jhp_1206 (Putative) in Helicobacter pylori

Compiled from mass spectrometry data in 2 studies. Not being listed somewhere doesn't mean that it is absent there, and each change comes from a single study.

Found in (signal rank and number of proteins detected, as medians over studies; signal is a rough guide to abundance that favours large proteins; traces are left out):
cultured cells	no. 81 of 1900 (2 studies, 55 to 110)

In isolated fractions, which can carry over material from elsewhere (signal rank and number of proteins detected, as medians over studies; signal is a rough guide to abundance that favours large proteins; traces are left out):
cultured cells, shaving supernatant	no. 100 of 800 (1 study)

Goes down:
shaving supernatant of live Helicobacter pylori strain J99 cells | trypsin shaving vs no trypsin, 20 min, unfixed cells | 1.7-fold (n=4)
shaving supernatant of live Helicobacter pylori strain J99 cells | trypsin shaving vs no trypsin, 30 min, unfixed cells | 2.1-fold (n=4)